Title: Y45F10C.4 UPF0375 protein Y45F10C.4, Caenorhabditis elegans [O45944]

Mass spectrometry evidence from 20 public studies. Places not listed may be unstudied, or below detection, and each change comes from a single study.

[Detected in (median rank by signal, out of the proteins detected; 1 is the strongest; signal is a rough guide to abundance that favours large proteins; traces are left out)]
adult worm — #610 of 2100 (1 study)
whole organism — #1100 of 4500 (5 studies, 820 to 1900)
whole worm — #730 of 1400 (1 study)
whole body — #1500 of 5100 (6 studies, 560 to 3300)
whole animal — #2600 of 4700 (4 studies, 850 to 3900)
young adult — #3300 of 5200 (2 studies)

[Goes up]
daf-2(e1370) vs wild type, both at day 15 of adulthood, in whole adult C. elegans worms: 2.3x (n=4)
adult day 12 vs adult day 2, both control RNAi, in whole adult Caenorhabditis elegans worms fed E. coli HT115: 3.8x (n=5)

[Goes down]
adult day 10 vs adult day 1, in single whole adult Caenorhabditis elegans worms: 1.6x (n=10)
adult day 5 vs adult day 1, in single whole adult Caenorhabditis elegans worms: 2.9x (n=11)
tif-1A RNAi vs control RNAi at adult day 12, in whole adult Caenorhabditis elegans worms fed E. coli HT115: 1.9x (n=5)
cisplatin (300 ug/ml, 6 h) vs untreated, in sek-1 mutants, in 1-day-old adult Caenorhabditis elegans sek-1 mutant worms: 1.3x (n=4)

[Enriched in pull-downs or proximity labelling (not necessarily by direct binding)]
SUTU-7::TurboID pull-down vs SEC-61.B TurboID control, in streptavidin pull-downs of biotinylated proteins from whole L4/young adult Caenorhabditis elegans MP3 strain: 3x (n=3)
SUTU-7::TurboID pull-down in maco-1 mutant vs SEC-61.B TurboID control, in streptavidin pull-downs of biotinylated proteins from whole L4/young adult Caenorhabditis elegans MP3 strain: 2.3x (n=3)